# Danio rerio Eukaryotic translation initiation factor 3 subunit G (eif3g) [Q6DRC4]

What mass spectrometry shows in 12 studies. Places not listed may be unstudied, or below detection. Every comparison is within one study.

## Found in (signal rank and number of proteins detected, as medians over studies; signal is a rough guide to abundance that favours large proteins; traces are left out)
- PAC2 cells; no. 550 of 6400 (1 study)
- embryo; no. 540 of 5700 (2 studies, 290 to 790)
- brain; no. 280 of 800 (1 study)
- liver; no. 820 of 5200 (1 study)
- endothelial cells; no. 730 of 2000 (1 study)
- ventricle; no. 1300 of 5000 (1 study)
- larval trunk; no. 1400 of 5700 (1 study)
- atrium; no. 1400 of 5300 (1 study)
- larva; no. 1500 of 6000 (1 study)
- eye; no. 1900 of 2700 (1 study)
- sperm; no. 2700 of 4700 (1 study)

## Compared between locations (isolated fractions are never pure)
- lens nucleus vs lens cortex — lens of adult wild-type AB zebrafish — 1.8× lower (n=3)